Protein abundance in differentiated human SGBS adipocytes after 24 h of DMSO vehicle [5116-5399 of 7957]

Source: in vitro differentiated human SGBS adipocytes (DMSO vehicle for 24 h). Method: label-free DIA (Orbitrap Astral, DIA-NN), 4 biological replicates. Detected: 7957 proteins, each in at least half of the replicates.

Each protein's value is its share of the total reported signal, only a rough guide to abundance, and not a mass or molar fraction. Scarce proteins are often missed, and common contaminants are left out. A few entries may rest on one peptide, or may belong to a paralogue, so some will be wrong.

{"Symbol": "FAM185A", "Share (ppm)": 4.8, "Found in": "4/4"}
{"Symbol": "MSH6", "Share (ppm)": 4.7, "Found in": "4/4"}
{"Symbol": "SUGCT", "Share (ppm)": 4.7, "Found in": "4/4"}
{"Symbol": "GDF15", "Share (ppm)": 4.7, "Found in": "4/4"}
{"Symbol": "SCYL3", "Share (ppm)": 4.7, "Found in": "4/4"}
{"Symbol": "EMC10", "Share (ppm)": 4.7, "Found in": "4/4"}
{"Symbol": "NTAN1", "Share (ppm)": 4.7, "Found in": "4/4"}
{"Symbol": "MDFIC", "Share (ppm)": 4.7, "Found in": "4/4"}
{"Symbol": "DDB2", "Share (ppm)": 4.7, "Found in": "4/4"}
{"Symbol": "SETD9", "Share (ppm)": 4.7, "Found in": "4/4"}
{"Symbol": "CA3", "Share (ppm)": 4.7, "Found in": "4/4"}
{"Symbol": "ATXN3", "Share (ppm)": 4.7, "Found in": "4/4"}
{"Symbol": "TRAF3", "Share (ppm)": 4.7, "Found in": "4/4"}
{"Symbol": "USP19", "Share (ppm)": 4.7, "Found in": "4/4"}
{"Symbol": "ORAI1", "Share (ppm)": 4.7, "Found in": "4/4"}
{"Symbol": "DDX19B", "Share (ppm)": 4.7, "Found in": "4/4"}
{"Symbol": "NKIRAS1", "Share (ppm)": 4.7, "Found in": "4/4"}
{"Symbol": "CTSF", "Share (ppm)": 4.7, "Found in": "4/4"}
{"Symbol": "KCTD10", "Share (ppm)": 4.7, "Found in": "4/4"}
{"Symbol": "RMND5A", "Share (ppm)": 4.7, "Found in": "4/4"}
{"Symbol": "CRELD2", "Share (ppm)": 4.7, "Found in": "4/4"}
{"Symbol": "ITM2C", "Share (ppm)": 4.7, "Found in": "4/4"}
{"Symbol": "PRKAA2", "Share (ppm)": 4.7, "Found in": "4/4"}
{"Symbol": "RNF40", "Share (ppm)": 4.7, "Found in": "4/4"}
{"Symbol": "ALKBH4", "Share (ppm)": 4.7, "Found in": "4/4"}
{"Symbol": "RNF31", "Share (ppm)": 4.7, "Found in": "4/4"}
{"Symbol": "LHFPL2", "Share (ppm)": 4.7, "Found in": "4/4"}
{"Symbol": "FMR1", "Share (ppm)": 4.7, "Found in": "4/4"}
{"Symbol": "CACUL1", "Share (ppm)": 4.6, "Found in": "4/4"}
{"Symbol": "SLC35B1", "Share (ppm)": 4.6, "Found in": "4/4"}
{"Symbol": "SMG9", "Share (ppm)": 4.6, "Found in": "4/4"}
{"Symbol": "TYW5", "Share (ppm)": 4.6, "Found in": "4/4"}
{"Symbol": "DCAF6", "Share (ppm)": 4.6, "Found in": "4/4"}
{"Symbol": "H2AZ2/H2AZ1", "Share (ppm)": 4.6, "Found in": "4/4"}
{"Symbol": "GTF3C2", "Share (ppm)": 4.6, "Found in": "4/4"}
{"Symbol": "CRADD", "Share (ppm)": 4.6, "Found in": "4/4"}
{"Symbol": "TMEM209", "Share (ppm)": 4.6, "Found in": "4/4"}
{"Symbol": "PXMP4", "Share (ppm)": 4.6, "Found in": "4/4"}
{"Symbol": "SLC35E1", "Share (ppm)": 4.6, "Found in": "4/4"}
{"Symbol": "NAA35", "Share (ppm)": 4.6, "Found in": "4/4"}
{"Symbol": "CLN6", "Share (ppm)": 4.6, "Found in": "4/4"}
{"Symbol": "GPATCH8", "Share (ppm)": 4.6, "Found in": "4/4"}
{"Symbol": "IFT172", "Share (ppm)": 4.6, "Found in": "4/4"}
{"Symbol": "USP6NL", "Share (ppm)": 4.6, "Found in": "4/4"}
{"Symbol": "MAPK7", "Share (ppm)": 4.6, "Found in": "4/4"}
{"Symbol": "DDX20", "Share (ppm)": 4.6, "Found in": "4/4"}
{"Symbol": "C17orf75", "Share (ppm)": 4.6, "Found in": "4/4"}
{"Symbol": "ARHGEF10", "Share (ppm)": 4.6, "Found in": "4/4"}
{"Symbol": "PRELID1", "Share (ppm)": 4.6, "Found in": "4/4"}
{"Symbol": "ZDHHC5", "Share (ppm)": 4.6, "Found in": "4/4"}
{"Symbol": "CYSTM1", "Share (ppm)": 4.6, "Found in": "4/4"}
{"Symbol": "SIK3", "Share (ppm)": 4.5, "Found in": "4/4"}
{"Symbol": "GRK2", "Share (ppm)": 4.5, "Found in": "4/4"}
{"Symbol": "EXOSC5", "Share (ppm)": 4.5, "Found in": "4/4"}
{"Symbol": "BNIP2", "Share (ppm)": 4.5, "Found in": "4/4"}
{"Symbol": "VANGL1", "Share (ppm)": 4.5, "Found in": "4/4"}
{"Symbol": "HEATR3", "Share (ppm)": 4.5, "Found in": "4/4"}
{"Symbol": "STX6", "Share (ppm)": 4.5, "Found in": "4/4"}
{"Symbol": "ADAMTSL1", "Share (ppm)": 4.5, "Found in": "4/4"}
{"Symbol": "EMP3", "Share (ppm)": 4.5, "Found in": "4/4"}
{"Symbol": "RPRD2", "Share (ppm)": 4.5, "Found in": "4/4"}
{"Symbol": "RBIS", "Share (ppm)": 4.5, "Found in": "4/4"}
{"Symbol": "ADARB1", "Share (ppm)": 4.5, "Found in": "4/4"}
{"Symbol": "NNAT", "Share (ppm)": 4.5, "Found in": "4/4"}
{"Symbol": "NDRG1", "Share (ppm)": 4.5, "Found in": "4/4"}
{"Symbol": "SCAF8", "Share (ppm)": 4.5, "Found in": "4/4"}
{"Symbol": "TMEM177", "Share (ppm)": 4.5, "Found in": "4/4"}
{"Symbol": "RBM12", "Share (ppm)": 4.5, "Found in": "4/4"}
{"Symbol": "NMI", "Share (ppm)": 4.5, "Found in": "4/4"}
{"Symbol": "RANBP6", "Share (ppm)": 4.5, "Found in": "4/4"}
{"Symbol": "DDX24", "Share (ppm)": 4.5, "Found in": "4/4"}
{"Symbol": "SMARCE1", "Share (ppm)": 4.5, "Found in": "4/4"}
{"Symbol": "YY1", "Share (ppm)": 4.5, "Found in": "4/4"}
{"Symbol": "PLXNB1", "Share (ppm)": 4.5, "Found in": "4/4"}
{"Symbol": "UBE3B", "Share (ppm)": 4.4, "Found in": "4/4"}
{"Symbol": "PLEKHA3", "Share (ppm)": 4.4, "Found in": "4/4"}
{"Symbol": "AGRN", "Share (ppm)": 4.4, "Found in": "4/4"}
{"Symbol": "SLC35A2", "Share (ppm)": 4.4, "Found in": "4/4"}
{"Symbol": "CDC27", "Share (ppm)": 4.4, "Found in": "4/4"}
{"Symbol": "MPP7", "Share (ppm)": 4.4, "Found in": "4/4"}
{"Symbol": "PLSCR3", "Share (ppm)": 4.4, "Found in": "4/4"}
{"Symbol": "DAP", "Share (ppm)": 4.4, "Found in": "4/4"}
{"Symbol": "NTMT1", "Share (ppm)": 4.4, "Found in": "4/4"}
{"Symbol": "NOL9", "Share (ppm)": 4.4, "Found in": "4/4"}
{"Symbol": "DYSF", "Share (ppm)": 4.4, "Found in": "4/4"}
{"Symbol": "DOLK", "Share (ppm)": 4.4, "Found in": "4/4"}
{"Symbol": "POLR3C", "Share (ppm)": 4.4, "Found in": "4/4"}
{"Symbol": "RBM34", "Share (ppm)": 4.4, "Found in": "4/4"}
{"Symbol": "TLCD2", "Share (ppm)": 4.4, "Found in": "4/4"}
{"Symbol": "RAC2", "Share (ppm)": 4.4, "Found in": "4/4"}
{"Symbol": "TIMP3", "Share (ppm)": 4.4, "Found in": "4/4"}
{"Symbol": "UBTD2", "Share (ppm)": 4.3, "Found in": "4/4"}
{"Symbol": "NCBP2", "Share (ppm)": 4.3, "Found in": "4/4"}
{"Symbol": "SSH1", "Share (ppm)": 4.3, "Found in": "4/4"}
{"Symbol": "CCM2", "Share (ppm)": 4.3, "Found in": "4/4"}
{"Symbol": "RNLS", "Share (ppm)": 4.3, "Found in": "4/4"}
{"Symbol": "FAM210B", "Share (ppm)": 4.3, "Found in": "4/4"}
{"Symbol": "SSU72", "Share (ppm)": 4.3, "Found in": "4/4"}
{"Symbol": "NEK1", "Share (ppm)": 4.3, "Found in": "4/4"}
{"Symbol": "TANC1", "Share (ppm)": 4.3, "Found in": "4/4"}
{"Symbol": "GRAMD2B", "Share (ppm)": 4.3, "Found in": "4/4"}
{"Symbol": "CLCN5", "Share (ppm)": 4.3, "Found in": "4/4"}
{"Symbol": "PPTC7", "Share (ppm)": 4.3, "Found in": "4/4"}
{"Symbol": "RFX1", "Share (ppm)": 4.3, "Found in": "4/4"}
{"Symbol": "YIPF6", "Share (ppm)": 4.3, "Found in": "4/4"}
{"Symbol": "RFTN2", "Share (ppm)": 4.3, "Found in": "4/4"}
{"Symbol": "BAIAP2", "Share (ppm)": 4.3, "Found in": "4/4"}
{"Symbol": "ACE", "Share (ppm)": 4.3, "Found in": "4/4"}
{"Symbol": "CADM3", "Share (ppm)": 4.3, "Found in": "4/4"}
{"Symbol": "LSM14B", "Share (ppm)": 4.3, "Found in": "4/4"}
{"Symbol": "PRICKLE2", "Share (ppm)": 4.3, "Found in": "4/4"}
{"Symbol": "EVL", "Share (ppm)": 4.3, "Found in": "4/4"}
{"Symbol": "SYNC", "Share (ppm)": 4.3, "Found in": "4/4"}
{"Symbol": "WDR37", "Share (ppm)": 4.2, "Found in": "4/4"}
{"Symbol": "LIMK2", "Share (ppm)": 4.2, "Found in": "4/4"}
{"Symbol": "SLC22A3", "Share (ppm)": 4.2, "Found in": "4/4"}
{"Symbol": "TTPAL", "Share (ppm)": 4.2, "Found in": "4/4"}
{"Symbol": "DNTTIP2", "Share (ppm)": 4.2, "Found in": "4/4"}
{"Symbol": "NEGR1", "Share (ppm)": 4.2, "Found in": "4/4"}
{"Symbol": "SCAF1", "Share (ppm)": 4.2, "Found in": "4/4"}
{"Symbol": "RIC1", "Share (ppm)": 4.2, "Found in": "4/4"}
{"Symbol": "STYX", "Share (ppm)": 4.2, "Found in": "4/4"}
{"Symbol": "PNKD", "Share (ppm)": 4.2, "Found in": "4/4"}
{"Symbol": "HEATR5B", "Share (ppm)": 4.2, "Found in": "4/4"}
{"Symbol": "DAAM1", "Share (ppm)": 4.2, "Found in": "4/4"}
{"Symbol": "AGO3", "Share (ppm)": 4.2, "Found in": "4/4"}
{"Symbol": "MAN1B1", "Share (ppm)": 4.2, "Found in": "4/4"}
{"Symbol": "POMK", "Share (ppm)": 4.2, "Found in": "4/4"}
{"Symbol": "COMMD3", "Share (ppm)": 4.2, "Found in": "4/4"}
{"Symbol": "NDUFAB1", "Share (ppm)": 4.2, "Found in": "4/4"}
{"Symbol": "IRAK1", "Share (ppm)": 4.2, "Found in": "4/4"}
{"Symbol": "PCOLCE2", "Share (ppm)": 4.2, "Found in": "4/4"}
{"Symbol": "LNX2", "Share (ppm)": 4.2, "Found in": "2/4"}
{"Symbol": "ATPSCKMT", "Share (ppm)": 4.2, "Found in": "4/4"}
{"Symbol": "RPS6KB2", "Share (ppm)": 4.2, "Found in": "4/4"}
{"Symbol": "YBEY", "Share (ppm)": 4.2, "Found in": "4/4"}
{"Symbol": "C2orf76", "Share (ppm)": 4.2, "Found in": "4/4"}
{"Symbol": "STARD3NL", "Share (ppm)": 4.1, "Found in": "4/4"}
{"Symbol": "PRMT9", "Share (ppm)": 4.1, "Found in": "4/4"}
{"Symbol": "LPCAT1", "Share (ppm)": 4.1, "Found in": "4/4"}
{"Symbol": "DPT", "Share (ppm)": 4.1, "Found in": "4/4"}
{"Symbol": "TTC7A", "Share (ppm)": 4.1, "Found in": "4/4"}
{"Symbol": "NHERF1", "Share (ppm)": 4.1, "Found in": "4/4"}
{"Symbol": "BLOC1S6", "Share (ppm)": 4.1, "Found in": "4/4"}
{"Symbol": "SMARCB1", "Share (ppm)": 4.1, "Found in": "4/4"}
{"Symbol": "NCOA7", "Share (ppm)": 4.1, "Found in": "4/4"}
{"Symbol": "TMEM126B", "Share (ppm)": 4.1, "Found in": "4/4"}
{"Symbol": "ELOF1", "Share (ppm)": 4.1, "Found in": "4/4"}
{"Symbol": "ULK3", "Share (ppm)": 4.1, "Found in": "4/4"}
{"Symbol": "DSTYK", "Share (ppm)": 4.1, "Found in": "4/4"}
{"Symbol": "OLFM2", "Share (ppm)": 4.1, "Found in": "4/4"}
{"Symbol": "TMEM208", "Share (ppm)": 4.1, "Found in": "4/4"}
{"Symbol": "SLC35A3", "Share (ppm)": 4.1, "Found in": "4/4"}
{"Symbol": "C2CD2L", "Share (ppm)": 4.1, "Found in": "4/4"}
{"Symbol": "SPHK2", "Share (ppm)": 4.1, "Found in": "4/4"}
{"Symbol": "COA1", "Share (ppm)": 4.1, "Found in": "4/4"}
{"Symbol": "TAX1BP1", "Share (ppm)": 4.1, "Found in": "4/4"}
{"Symbol": "NAT1", "Share (ppm)": 4, "Found in": "4/4"}
{"Symbol": "TXNRD3", "Share (ppm)": 4, "Found in": "4/4"}
{"Symbol": "NCK2", "Share (ppm)": 4, "Found in": "4/4"}
{"Symbol": "CSNK1G3", "Share (ppm)": 4, "Found in": "4/4"}
{"Symbol": "TBC1D22B", "Share (ppm)": 4, "Found in": "4/4"}
{"Symbol": "LYRM2", "Share (ppm)": 4, "Found in": "4/4"}
{"Symbol": "TCEAL3", "Share (ppm)": 4, "Found in": "4/4"}
{"Symbol": "AP5S1", "Share (ppm)": 4, "Found in": "4/4"}
{"Symbol": "GPATCH11", "Share (ppm)": 4, "Found in": "4/4"}
{"Symbol": "TTC28", "Share (ppm)": 4, "Found in": "4/4"}
{"Symbol": "DOCK9", "Share (ppm)": 4, "Found in": "4/4"}
{"Symbol": "LLPH", "Share (ppm)": 4, "Found in": "4/4"}
{"Symbol": "PPP3CC", "Share (ppm)": 4, "Found in": "4/4"}
{"Symbol": "ASDURF", "Share (ppm)": 4, "Found in": "4/4"}
{"Symbol": "CHD1L", "Share (ppm)": 4, "Found in": "4/4"}
{"Symbol": "RABEP2", "Share (ppm)": 4, "Found in": "4/4"}
{"Symbol": "SNX15", "Share (ppm)": 4, "Found in": "4/4"}
{"Symbol": "POLR3K", "Share (ppm)": 4, "Found in": "4/4"}
{"Symbol": "ZMAT2", "Share (ppm)": 4, "Found in": "4/4"}
{"Symbol": "LRRC8D", "Share (ppm)": 4, "Found in": "4/4"}
{"Symbol": "CARHSP1", "Share (ppm)": 4, "Found in": "4/4"}
{"Symbol": "SDC3", "Share (ppm)": 4, "Found in": "4/4"}
{"Symbol": "SESN3", "Share (ppm)": 4, "Found in": "4/4"}
{"Symbol": "ERCC6", "Share (ppm)": 4, "Found in": "4/4"}
{"Symbol": "DCAF11", "Share (ppm)": 4, "Found in": "4/4"}
{"Symbol": "IPO13", "Share (ppm)": 4, "Found in": "4/4"}
{"Symbol": "RHBDD2", "Share (ppm)": 4, "Found in": "4/4"}
{"Symbol": "MIF4GD", "Share (ppm)": 4, "Found in": "4/4"}
{"Symbol": "UCK1", "Share (ppm)": 4, "Found in": "4/4"}
{"Symbol": "THNSL2", "Share (ppm)": 4, "Found in": "4/4"}
{"Symbol": "RLIG1", "Share (ppm)": 4, "Found in": "4/4"}
{"Symbol": "WDR20", "Share (ppm)": 4, "Found in": "4/4"}
{"Symbol": "INTS13", "Share (ppm)": 4, "Found in": "4/4"}
{"Symbol": "HTD2", "Share (ppm)": 4, "Found in": "4/4"}
{"Symbol": "ARID1B", "Share (ppm)": 3.9, "Found in": "4/4"}
{"Symbol": "RAD23A", "Share (ppm)": 3.9, "Found in": "4/4"}
{"Symbol": "DPH2", "Share (ppm)": 3.9, "Found in": "4/4"}
{"Symbol": "COL16A1", "Share (ppm)": 3.9, "Found in": "4/4"}
{"Symbol": "CACHD1", "Share (ppm)": 3.9, "Found in": "4/4"}
{"Symbol": "SEPTIN10", "Share (ppm)": 3.9, "Found in": "4/4"}
{"Symbol": "SULT1A2", "Share (ppm)": 3.9, "Found in": "4/4"}
{"Symbol": "ARSD", "Share (ppm)": 3.9, "Found in": "4/4"}
{"Symbol": "PANX1", "Share (ppm)": 3.9, "Found in": "4/4"}
{"Symbol": "HDGFL3", "Share (ppm)": 3.9, "Found in": "4/4"}
{"Symbol": "MPHOSPH10", "Share (ppm)": 3.9, "Found in": "3/4"}
{"Symbol": "TGFBR2", "Share (ppm)": 3.9, "Found in": "4/4"}
{"Symbol": "GPR108", "Share (ppm)": 3.9, "Found in": "4/4"}
{"Symbol": "ATP6V0D2", "Share (ppm)": 3.9, "Found in": "2/4"}
{"Symbol": "ASAP2", "Share (ppm)": 3.9, "Found in": "4/4"}
{"Symbol": "PDRG1", "Share (ppm)": 3.9, "Found in": "4/4"}
{"Symbol": "PLXNA4", "Share (ppm)": 3.9, "Found in": "4/4"}
{"Symbol": "DIP2A", "Share (ppm)": 3.9, "Found in": "4/4"}
{"Symbol": "RBM24", "Share (ppm)": 3.9, "Found in": "4/4"}
{"Symbol": "BOD1L1", "Share (ppm)": 3.9, "Found in": "4/4"}
{"Symbol": "SMARCA5", "Share (ppm)": 3.9, "Found in": "4/4"}
{"Symbol": "RUFY3", "Share (ppm)": 3.9, "Found in": "4/4"}
{"Symbol": "CLN3", "Share (ppm)": 3.9, "Found in": "4/4"}
{"Symbol": "THOC2", "Share (ppm)": 3.9, "Found in": "4/4"}
{"Symbol": "SULT1A3/SULT1A4", "Share (ppm)": 3.9, "Found in": "4/4"}
{"Symbol": "GCFC2", "Share (ppm)": 3.9, "Found in": "4/4"}
{"Symbol": "FAM136A", "Share (ppm)": 3.9, "Found in": "4/4"}
{"Symbol": "GET1", "Share (ppm)": 3.9, "Found in": "4/4"}
{"Symbol": "FAM107B", "Share (ppm)": 3.9, "Found in": "4/4"}
{"Symbol": "SEC22A", "Share (ppm)": 3.9, "Found in": "4/4"}
{"Symbol": "PTP4A1", "Share (ppm)": 3.9, "Found in": "4/4"}
{"Symbol": "TTL", "Share (ppm)": 3.9, "Found in": "4/4"}
{"Symbol": "KIAA0930", "Share (ppm)": 3.9, "Found in": "4/4"}
{"Symbol": "SLC7A1", "Share (ppm)": 3.9, "Found in": "4/4"}
{"Symbol": "EXOSC3", "Share (ppm)": 3.9, "Found in": "4/4"}
{"Symbol": "BORCS5", "Share (ppm)": 3.9, "Found in": "4/4"}
{"Symbol": "UVSSA", "Share (ppm)": 3.9, "Found in": "3/4"}
{"Symbol": "NOL10", "Share (ppm)": 3.8, "Found in": "4/4"}
{"Symbol": "MAP2K6", "Share (ppm)": 3.8, "Found in": "4/4"}
{"Symbol": "WDR73", "Share (ppm)": 3.8, "Found in": "4/4"}
{"Symbol": "NPR2", "Share (ppm)": 3.8, "Found in": "4/4"}
{"Symbol": "CWF19L1", "Share (ppm)": 3.8, "Found in": "4/4"}
{"Symbol": "TRAFD1", "Share (ppm)": 3.8, "Found in": "4/4"}
{"Symbol": "RHOD", "Share (ppm)": 3.8, "Found in": "4/4"}
{"Symbol": "SIN3A", "Share (ppm)": 3.8, "Found in": "4/4"}
{"Symbol": "LRRC41", "Share (ppm)": 3.8, "Found in": "4/4"}
{"Symbol": "ZNF800", "Share (ppm)": 3.8, "Found in": "3/4"}
{"Symbol": "DDX47", "Share (ppm)": 3.8, "Found in": "4/4"}
{"Symbol": "MCEE", "Share (ppm)": 3.8, "Found in": "4/4"}
{"Symbol": "SEC14L2", "Share (ppm)": 3.8, "Found in": "4/4"}
{"Symbol": "PAPOLA", "Share (ppm)": 3.8, "Found in": "4/4"}
{"Symbol": "MACO1", "Share (ppm)": 3.8, "Found in": "4/4"}
{"Symbol": "COA7", "Share (ppm)": 3.8, "Found in": "4/4"}
{"Symbol": "ANGPTL8", "Share (ppm)": 3.8, "Found in": "4/4"}
{"Symbol": "SARM1", "Share (ppm)": 3.8, "Found in": "3/4"}
{"Symbol": "SOD1", "Share (ppm)": 3.8, "Found in": "4/4"}
{"Symbol": "MTERF4", "Share (ppm)": 3.8, "Found in": "4/4"}
{"Symbol": "GNL3L", "Share (ppm)": 3.8, "Found in": "4/4"}
{"Symbol": "PDCL", "Share (ppm)": 3.8, "Found in": "4/4"}
{"Symbol": "DIPK1A", "Share (ppm)": 3.8, "Found in": "4/4"}
{"Symbol": "UTP25", "Share (ppm)": 3.8, "Found in": "4/4"}
{"Symbol": "KDM1A", "Share (ppm)": 3.8, "Found in": "4/4"}
{"Symbol": "MTCL2", "Share (ppm)": 3.8, "Found in": "4/4"}
{"Symbol": "GULP1", "Share (ppm)": 3.8, "Found in": "4/4"}
{"Symbol": "POP5", "Share (ppm)": 3.8, "Found in": "4/4"}
{"Symbol": "RGS10", "Share (ppm)": 3.8, "Found in": "4/4"}
{"Symbol": "ARB2A", "Share (ppm)": 3.7, "Found in": "4/4"}
{"Symbol": "MED18", "Share (ppm)": 3.7, "Found in": "4/4"}
{"Symbol": "TMEM35B", "Share (ppm)": 3.7, "Found in": "4/4"}
{"Symbol": "PHKG1", "Share (ppm)": 3.7, "Found in": "4/4"}
{"Symbol": "ARHGAP29", "Share (ppm)": 3.7, "Found in": "4/4"}
{"Symbol": "ZMIZ1", "Share (ppm)": 3.7, "Found in": "4/4"}
{"Symbol": "SLC2A13", "Share (ppm)": 3.7, "Found in": "4/4"}
{"Symbol": "FIBP", "Share (ppm)": 3.7, "Found in": "4/4"}
{"Symbol": "MMP2", "Share (ppm)": 3.7, "Found in": "4/4"}
{"Symbol": "URB1", "Share (ppm)": 3.7, "Found in": "4/4"}
{"Symbol": "PACSIN3", "Share (ppm)": 3.7, "Found in": "4/4"}
{"Symbol": "NSMAF", "Share (ppm)": 3.7, "Found in": "4/4"}
{"Symbol": "ANTXR1", "Share (ppm)": 3.7, "Found in": "4/4"}
{"Symbol": "TBC1D16", "Share (ppm)": 3.7, "Found in": "4/4"}
{"Symbol": "TFIP11", "Share (ppm)": 3.7, "Found in": "4/4"}
{"Symbol": "RNASEH1", "Share (ppm)": 3.7, "Found in": "4/4"}
{"Symbol": "TBL3", "Share (ppm)": 3.7, "Found in": "4/4"}
{"Symbol": "CDK7", "Share (ppm)": 3.7, "Found in": "4/4"}
{"Symbol": "NUDT16L1", "Share (ppm)": 3.7, "Found in": "4/4"}
{"Symbol": "VRK2", "Share (ppm)": 3.7, "Found in": "4/4"}
{"Symbol": "FBXL17", "Share (ppm)": 3.7, "Found in": "4/4"}
{"Symbol": "PEX11G", "Share (ppm)": 3.7, "Found in": "4/4"}
{"Symbol": "ITFG2", "Share (ppm)": 3.6, "Found in": "4/4"}
{"Symbol": "SMN1", "Share (ppm)": 3.6, "Found in": "4/4"}
{"Symbol": "HDAC4", "Share (ppm)": 3.6, "Found in": "4/4"}
{"Symbol": "STAG1", "Share (ppm)": 3.6, "Found in": "4/4"}
{"Symbol": "TM7SF3", "Share (ppm)": 3.6, "Found in": "4/4"}